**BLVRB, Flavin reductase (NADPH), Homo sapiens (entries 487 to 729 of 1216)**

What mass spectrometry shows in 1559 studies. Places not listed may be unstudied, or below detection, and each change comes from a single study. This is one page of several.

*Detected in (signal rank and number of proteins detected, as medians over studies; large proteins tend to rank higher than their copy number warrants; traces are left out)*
kidney tubules [#1100 of 5000 (1 study)]
stem cell-derived cardiomyocyte aggregates [#980 of 4000 (1 study)]
Calu-3 cells [#1300 of 7400 (2 studies, 220 to 2500)]
bone marrow stromal stem cells [#950 of 3700 (1 study)]
HPDE cells [#790 of 2500 (1 study)]
mesenchymal stem cells [#1200 of 6300 (3 studies, 1000 to 1400)]
liver microtissues [#570 of 1300 (1 study)]
Burkitt lymphoma tumor [#1100 of 4900 (1 study)]
SW480 cells [#1300 of 6700 (8 studies, middle half 1000 to 2000)]
cerebral organoids [#1200 of 5700 (8 studies, middle half 840 to 1700)]
iPSC-derived cardiomyocyte differentiation culture [#1000 of 4400 (1 study)]
seminal vesicle [#680 of 1800 (1 study)]
luminal progenitor cells [#1200 of 5800 (1 study)]
MCF10A cells [#1200 of 5600 (9 studies, middle half 880 to 1800)]
iPSC-derived endothelial cells [#1300 of 6700 (1 study)]
saliva [#460 of 820 (7 studies, 150 to 520)]
limbal epithelial stem cells [#1000 of 4100 (1 study)]
VL-17A cells [#1300 of 6100 (1 study)]
olfactory neuroepithelial cells [#870 of 2900 (1 study)]
osteoblasts [#1400 of 7100 (1 study)]
CD34+ bone marrow cells [#1000 of 4100 (1 study)]
EOL-1 cells [#1200 of 5900 (1 study)]
Hs68 cells [#550 of 1200 (1 study)]
Huh7 cells [#1400 of 7200 (11 studies, middle half 940 to 2200)]
WI-38 cells [#820 of 2500 (1 study)]
HFFF-TERT fibroblasts (Homo sapiens with Human betaherpesvirus 5) [#1400 of 7000 (2 studies, 750 to 2000)]
telencephalic organoids [#1300 of 5900 (1 study)]
craniopharyngioma [#980 of 3600 (1 study)]
cardiac fibroblasts [#930 of 3200 (2 studies, 520 to 1300)]
BeWo b30 cells [#1000 of 4000 (1 study)]
terminal ileum [#640 of 1500 (1 study)]
uterine fluid [#810 of 2400 (1 study)]
N/TERT keratinocytes [#1100 of 4700 (1 study)]
JeKo-1 cells [#1200 of 5500 (1 study)]
Mono-Mac-6 cells [#1300 of 6000 (1 study)]
2102Ep cells [#950 of 3200 (1 study)]
transplanted colon organoids [#1100 of 4700 (1 study)]
NCI-H292 cells [#760 of 2000 (1 study)]
MIA PaCa-2 cells [#1200 of 5100 (13 studies, middle half 390 to 1300)]
cardiac endothelial cells [#1500 of 8400 (1 study)]
epiretinal membrane [#570 of 1200 (1 study)]
pericytes [#1400 of 6500 (1 study)]
MM.1S cells [#1300 of 5600 (8 studies, middle half 760 to 2200)]
granulosa cells [#1100 of 4000 (4 studies, 1000 to 1200)]
kidney endothelial cells [#1600 of 8500 (1 study)]
MOLM-13 cells [#1300 of 5800 (3 studies, 980 to 1800)]
HAP1 cells [#1400 of 7100 (11 studies, middle half 1000 to 2600)]
Expi293F cells [#990 of 3400 (1 study)]
pancreatic tumor stroma [#740 of 1900 (1 study)]
KMS-34 cells [#1200 of 4700 (1 study)]
hESC-derived organoids [#1400 of 7200 (1 study)]
SK-MEL-28 cells [#1400 of 7000 (2 studies, 1200 to 1700)]
MUTZ-3 cells [#1100 of 4200 (1 study)]
brainstem organoids [#940 of 3000 (1 study)]
mesangial cells [#1400 of 6800 (1 study)]
D283 Med cells [#1700 of 9600 (1 study)]
pericytes (Homo sapiens with Human immunodeficiency virus 1 with Severe acute respiratory syndrome coronavirus 2) [#1400 of 6500 (1 study)]
SCaBER cells [#1300 of 5400 (1 study)]
pancreatic islets [#1200 of 4700 (3 studies, 660 to 1600)]
RS4;11 cells [#1300 of 5800 (1 study)]
chronic lymphocytic leukemia cells [#1100 of 3800 (3 studies, 820 to 1300)]
peripheral blood leukocytes [#1100 of 4100 (1 study)]
pancreatic tumor epithelium [#980 of 3200 (1 study)]
testicular peritubular cells [#880 of 2600 (2 studies, 640 to 1100)]
bone marrow mesenchymal stromal cells [#1200 of 4800 (2 studies, 1100 to 1300)]
U251 cells [#1300 of 5400 (3 studies, 800 to 1600)]
internal thoracic artery endothelial cells [#970 of 3000 (1 study)]
myospheres [#880 of 2500 (1 study)]
coronary artery endothelial cells [#1100 of 3900 (4 studies, 820 to 1800)]
Panc 10.05 cells [#1300 of 5500 (1 study)]
BxPC-3 cells [#1000 of 3300 (3 studies, 990 to 1300)]
H1975 cells [#990 of 3000 (1 study)]
aqueous humor [#500 of 780 (3 studies, 320 to 960)]
pericytes (Homo sapiens with Severe acute respiratory syndrome coronavirus 2) [#1500 of 6500 (1 study)]
T24 cells [#1400 of 5700 (3 studies, 700 to 2000)]
oral squamous cell carcinoma tissue [#750 of 1700 (1 study)]
SQ20B cells [#1000 of 3200 (1 study)]
blood outgrowth endothelial cells [#1700 of 8300 (1 study)]
skin-derived mast cells [#1200 of 4100 (1 study)]
white blood cells [#840 of 2100 (2 studies, 190 to 1500)]
amygdala [#760 of 1700 (1 study)]
HBEC3-KT cells [#1300 of 4600 (1 study)]
92-1 cells [#1000 of 2900 (1 study)]
temporal cortex [#1300 of 4800 (2 studies)]
Flp-In 293 cells [#1600 of 7700 (1 study)]
naive pluripotent stem cells [#1200 of 4300 (1 study)]
AC16 cells (Homo sapiens with Severe acute respiratory syndrome coronavirus 2) [#1200 of 4400 (1 study)]
HEK293T cells [#1400 of 5300 (44 studies, middle half 820 to 1900)]
KG-1a cells [#1400 of 6000 (1 study)]
451Lu cells [#1200 of 4000 (1 study)]
hepatic progenitor cells [#1100 of 3400 (1 study)]
bladder cancer cell lines [#1300 of 4900 (1 study)]
MRC-5 cells (Homo sapiens with Simian adenovirus Y25 with Severe acute respiratory syndrome coronavirus 2) [#1500 of 5900 (1 study)]
Purkinje cells [#1100 of 3400 (1 study)]
MM6 cells [#1500 of 5900 (1 study)]
PANC-1 cells [#1300 of 4400 (6 studies, 870 to 1700)]
pancreatic β-like cell spheroids [#940 of 2400 (1 study)]
naive T cells [#1400 of 5400 (1 study)]
liver endothelial cells [#1800 of 8400 (1 study)]
naive B cells [#1100 of 3300 (2 studies, 1000 to 1200)]
iPSC-derived retinal pigment epithelium [#1700 of 7600 (1 study)]
QBI-293 cells [#1600 of 7000 (1 study)]
intrahepatic cholangiocarcinoma cell lines [#1000 of 2700 (1 study)]
PL-21 cells [#1500 of 5700 (1 study)]
COR-L24 cells [#1800 of 8500 (1 study)]
HFFF-TERT fibroblasts [#1600 of 6900 (2 studies, 1500 to 1800)]
ME-1 cells [#1500 of 5800 (1 study)]
MDA-MB-231 cells [#1400 of 4900 (31 studies, middle half 960 to 1700)]
NCH82 cells [#1000 of 2600 (1 study)]
temporal lobe [#1200 of 3800 (1 study)]
HEK293A cells [#1300 of 4400 (1 study)]
iPSC-derived podocytes [#1200 of 3400 (1 study)]
lung endothelial cells [#1800 of 8500 (1 study)]
brain endothelial cells [#1800 of 8500 (1 study)]
HFF-1 cells (Homo sapiens with Human betaherpesvirus 5) [#1400 of 5100 (1 study)]
dermal lymphatic endothelial cells [#1400 of 4600 (1 study)]
glioblastoma stem cells [#1200 of 3400 (1 study)]
HEK293 cells [#1500 of 5900 (46 studies, middle half 1000 to 2100)]
cancer cell lines [#1700 of 6900 (2 studies, 1500 to 1800)]
OV231 cells [#1700 of 7200 (1 study)]
Jurkat cells [#1600 of 6500 (14 studies, middle half 1100 to 2300)]
Huh7 cells (Homo sapiens with MERS coronavirus) [#1700 of 6900 (1 study)]
pancreatic duct-like organoids [#1400 of 5200 (2 studies, 1400 to 1500)]
HEK293T cells (Homo sapiens with Severe acute respiratory syndrome coronavirus 2) [#1500 of 5200 (1 study)]
NB1 cells [#1800 of 8300 (2 studies, 1800 to 1900)]
tubulointerstitium [#720 of 1300 (1 study)]
CHLA-266 cells [#1100 of 2700 (1 study)]
SUIT-2 cells [#1000 of 2500 (1 study)]
NALM-6 cells [#1800 of 8100 (1 study)]
myotubes [#1200 of 3500 (2 studies, 1100 to 1300)]
SNU-423 cells [#1600 of 6600 (1 study)]
SD-1 cells [#1600 of 5700 (1 study)]
RPTEC/TERT1 cells [#1200 of 3300 (2 studies, 1000 to 1400)]
A375R cells [#1500 of 5600 (1 study)]
neutrophils [#1100 of 2900 (5 studies, 380 to 1400)]
Huh-7 Lunet cells [#1100 of 2700 (1 study)]
NCI-H660 cells [#2000 of 9500 (1 study)]
hTERT RPE-1 cells [#1800 of 7100 (3 studies, 1000 to 3300)]
HepG2 cells [#1700 of 6400 (18 studies, middle half 1200 to 2100)]
myoblasts (Homo sapiens with Zika virus) [#1200 of 3300 (1 study)]
gastric tumor stroma [#820 of 1500 (1 study)]
bile duct [#1400 of 4600 (1 study)]
teratoma [#1200 of 3400 (1 study)]
glioma stem cells [#1900 of 8500 (2 studies, 1700 to 2100)]
iPSC-derived cardiomyocytes [#1600 of 6100 (6 studies, 1200 to 2200)]
pancreatic cancer cells [#1700 of 6300 (3 studies, 1400 to 2300)]
OCI-AML5 cells [#1600 of 5900 (1 study)]
A673 cells [#1600 of 5900 (2 studies, 1500 to 1700)]
distal colon [#840 of 1600 (1 study)]
MD55A3 cells [#1900 of 7700 (1 study)]
B cells [#1100 of 2900 (3 studies, 750 to 3400)]
HFFF-TERT fibroblasts (Homo sapiens with Vaccinia virus) [#1800 of 6900 (2 studies, 1700 to 1900)]
proximal colon [#840 of 1600 (1 study)]
HFFF-TERT fibroblasts (Homo sapiens with human cytomegalovirus) [#1600 of 5800 (1 study)]
RPE1 cells [#1300 of 3800 (4 studies, 1200 to 2000)]
ChiPS4 cells [#1300 of 3900 (1 study)]
K029A cells [#1800 of 6600 (1 study)]
OKF6/TERT1 cells [#1400 of 4100 (1 study)]
LS180 cells [#2300 of 11000 (1 study)]
BT-549 cells [#1700 of 5900 (4 studies, 1000 to 2100)]
Huh7 cells (Homo sapiens with Severe acute respiratory syndrome coronavirus 2) [#1700 of 5900 (2 studies, 940 to 2400)]
stem cell-derived cerebral organoids [#1600 of 5600 (1 study)]
memory T cells [#1600 of 5500 (1 study)]
bone marrow mesenchymal stem cells [#1400 of 4000 (3 studies, 770 to 2800)]
LP-1 cells [#2000 of 8100 (1 study)]
Ewing sarcoma cells [#1900 of 7300 (1 study)]
RT-112 cells [#1100 of 2600 (2 studies, 1100 to 1200)]
triple-negative breast cancer cells [#1100 of 2300 (1 study)]
A1847 cells [#1500 of 4400 (1 study)]
iPSC-derived skeletal muscle cells [#770 of 1200 (1 study)]
KM12 cells [#1700 of 5500 (2 studies, 1500 to 1900)]
amniotic fluid cells [#950 of 1800 (3 studies, 710 to 1000)]
aortic endothelial cells [#1800 of 6100 (2 studies, 1400 to 2100)]
parietal cortex [#1400 of 3700 (1 study)]
umbilical vein endothelial cells [#1500 of 4100 (6 studies, 250 to 1900)]
DAOY cells [#1800 of 5900 (2 studies, 1200 to 2300)]
cardiac organoids [#1600 of 5200 (2 studies, 1100 to 2200)]
urine [#1100 of 2200 (5 studies, 550 to 1200)]
trophectoderm-like cells [#2100 of 8600 (1 study)]
neurons [#1700 of 5800 (1 study)]
T-REx-293 cells [#1900 of 7100 (2 studies, 1900 to 2000)]
AML cells [#1800 of 5800 (4 studies, 990 to 3300)]
cortical organoids [#1600 of 4900 (4 studies, 1100 to 1800)]
cancer-associated fibroblasts [#1900 of 6700 (2 studies, 1200 to 2600)]
blood platelets [#1200 of 2600 (4 studies, 820 to 1200)]
kidney organoids [#1400 of 3800 (2 studies, 1300 to 1600)]
breast cell lines [#1100 of 2300 (1 study)]
placenta barrier model [#2000 of 7000 (1 study)]
HCT-15 cells [#1800 of 5900 (2 studies, 1100 to 2500)]
THP-1 cells [#1600 of 4800 (15 studies, middle half 1300 to 2300)]
OMM2.3 cells [#1400 of 3300 (1 study)]
aortic smooth muscle cells [#1700 of 5300 (1 study)]
KG-1 cells [#1800 of 6000 (1 study)]
iPSC-derived astrocytes [#2000 of 6800 (4 studies, 960 to 3400)]
dermal microvascular endothelial cells [#1900 of 6700 (2 studies, 1000 to 2900)]
endothelial cells [#1600 of 4300 (1 study)]
Caki-1 cells [#1300 of 2800 (2 studies, 1100 to 1400)]
THP-1 cells (Homo sapiens with Semliki Forest virus) [#1700 of 4900 (1 study)]
OCI-AML3 cells [#1600 of 4300 (3 studies, 1300 to 2100)]
RD cells [#2100 of 7700 (2 studies, 870 to 3300)]
MRC-5 cells [#1400 of 3500 (3 studies, 610 to 2100)]
SCC-25 cells [#1400 of 3300 (1 study)]
SiHa cells [#910 of 1400 (1 study)]
double-positive cells [#1800 of 5800 (1 study)]
epithelial cells [#1300 of 2900 (1 study)]
HL-60 cells [#1500 of 3800 (3 studies, 1200 to 2500)]
myoblasts [#1300 of 2700 (2 studies, 1200 to 1300)]
occipital cortex [#1500 of 3800 (1 study)]
HFE cells [#1000 of 1700 (1 study)]
differentiated neural progenitor cells [#1900 of 5900 (1 study)]
QH cells [#1500 of 3500 (1 study)]
RD cells (Homo sapiens with Enterovirus A71) [#1300 of 2600 (1 study)]
cardiac microtissue [#1500 of 3300 (1 study)]
WM-266-4 cells [#1300 of 2500 (1 study)]
kidney tubular epithelial cells [#2400 of 9200 (1 study)]
U1 cells (Homo sapiens with Human immunodeficiency virus 1) [#2000 of 6400 (1 study)]
Tig120 fibroblasts [#1500 of 3500 (1 study)]
CD4+CCR6+ T cells [#1800 of 5000 (1 study)]
chorionic villi [#1000 of 1500 (1 study)]
iPSC-derived cardiac cells [#2200 of 6800 (1 study)]
HT-1080 cells [#1900 of 5000 (5 studies, 980 to 3200)]
pluripotent stem cells [#2000 of 5600 (1 study)]
PLB-985 cells [#2000 of 5900 (1 study)]
brain microvascular endothelial cells [#1800 of 4900 (5 studies, 1400 to 2500)]
induced pluripotent stem cells [#2300 of 7500 (16 studies, middle half 1900 to 3900)]
OVCAR-8 cells [#2100 of 6300 (2 studies, 2000 to 2200)]
differentiated neurons [#1500 of 3200 (1 study)]
DKFZ-BT40 cells [#2000 of 5600 (1 study)]
PSN1 cells [#2500 of 8900 (1 study)]
ovarian clear cell carcinoma cells [#2100 of 6100 (1 study)]
frontal lobe [#1500 of 3000 (1 study)]
Hep3B2.1-7 cells [#2200 of 6600 (1 study)]
H9 embryonic stem cells [#1800 of 4600 (1 study)]
hippocampal graft (Homo sapiens with Mus musculus) [#2300 of 7600 (1 study)]
diffuse intrinsic pontine glioma cells [#1500 of 3300 (1 study)]
gastric tumor tissue [#1000 of 1500 (1 study)]
liver sinusoidal endothelial cells [#2200 of 6800 (1 study)]
A375 cells [#2100 of 6000 (13 studies, middle half 1300 to 3100)]
CD8+ T cells [#1300 of 2400 (2 studies)]
SK-N-SH cells (Homo sapiens with Severe acute respiratory syndrome coronavirus 2) [#1900 of 4600 (1 study)]
T-ALL cells [#2400 of 7500 (1 study)]
RMG-1 cells [#1400 of 2500 (1 study)]
GP2d cells [#2200 of 6200 (1 study)]